Clathrin light chain (CLTA), Sus scrofa

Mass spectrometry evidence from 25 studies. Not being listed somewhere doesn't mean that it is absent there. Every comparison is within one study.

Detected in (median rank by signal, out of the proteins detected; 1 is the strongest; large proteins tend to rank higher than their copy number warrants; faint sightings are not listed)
* pancreatic ductal organoids | no. 300 of 8300 (1 study)
* glomerulus | no. 160 of 1400 (1 study)
* stomach fundus | no. 220 of 2400 (1 study)
* cerebral cortex | no. 330 of 4600 (1 study)
* lung | no. 270 of 2800 (2 studies, 240 to 300)
* oocytes | no. 220 of 1700 (1 study)
* caudate nucleus | no. 420 of 5100 (1 study)
* endometrium | no. 440 of 5100 (1 study)
* liver | no. 500 of 5600 (1 study)
* distal colon | no. 390 of 3200 (1 study)
* pancreas | no. 600 of 6500 (2 studies, 440 to 770)
* cecum | no. 460 of 3500 (1 study)
* duodenum | no. 530 of 3500 (1 study)
* airway leukocytes | no. 520 of 2400 (1 study)
* skeletal muscle | no. 300 of 780 (1 study)
* proximal colon | no. 680 of 3500 (1 study)
* lung lower lobe | no. 750 of 3200 (1 study)
* lung upper lobe | no. 760 of 2900 (1 study)
* IPEC-J2 cells (Sus scrofa with Salmonella enterica) | no. 660 of 2100 (1 study)
* stomach pylorus | no. 840 of 3000 (1 study)
* breast | no. 710 of 2200 (1 study)
* jejunum | no. 920 of 3500 (1 study)
* lung | no. 1100 of 4200 (2 studies, 660 to 1500)
* longissimus dorsi muscle | no. 1400 of 5100 (1 study)
* IPEC-J2 cells | no. 880 of 2000 (1 study)
* ileum | no. 1100 of 3300 (1 study)
* fermented sausage (Sus scrofa with Lactococcus lactis) | no. 1000 of 1900 (1 study)
* heart left ventricle | no. 1700 of 3500 (1 study)
* kidney | no. 1900 of 3300 (1 study)
* anterior pituitary cells | no. 2700 of 6400 (1 study)
* pituitary gland | no. 4200 of 6400 (1 study)

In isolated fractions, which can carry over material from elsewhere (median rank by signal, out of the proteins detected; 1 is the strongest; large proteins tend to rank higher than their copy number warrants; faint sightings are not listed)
* liver, microsomes | no. 230 of 1800 (1 study)
* kidney, cytosol | no. 460 of 1600 (1 study)

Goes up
* skeletal muscle (tibialis cranialis) of 3.5-month-old pigs | Duchenne muscular dystrophy model (DMD exon 52 deletion) vs wild type | 2.3× (n=3)

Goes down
* longissimus dorsi muscle of large-body Lijiang pigs | 6 months vs 0 months old, large-body Lijiang pigs | 1.9× (n=3)
* longissimus dorsi muscle of small-body Lijiang pigs | 6 months vs 0 months old, small-body Lijiang pigs | 1.9× (n=3)